# S-adenosyl-L-methionine-dependent methyltransferases superfamily protein (At3g21950) in Arabidopsis thaliana

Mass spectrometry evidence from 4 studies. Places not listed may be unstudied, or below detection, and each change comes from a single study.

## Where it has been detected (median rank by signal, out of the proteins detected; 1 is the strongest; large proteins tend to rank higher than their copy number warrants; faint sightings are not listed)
- leaf epidermis (Arabidopsis thaliana with Fusarium graminearum) — #2100 of 3600 (1 study)
- leaf epidermis — #2100 of 3700 (1 study)
- whole plant — #5100 of 10000 (1 study)

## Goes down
- leaves of mature rosette of Arabidopsis thaliana | ciaf1-1 mutant vs wild type Col-0 | 1.6× (n=2)
- Arabidopsis thaliana Col-0 plants | carbon starvation vs control with carbon | 2.9× (n=4)
- Arabidopsis thaliana plants | carbon starvation vs control with carbon, in atg5 knockout | 2.3× (n=4)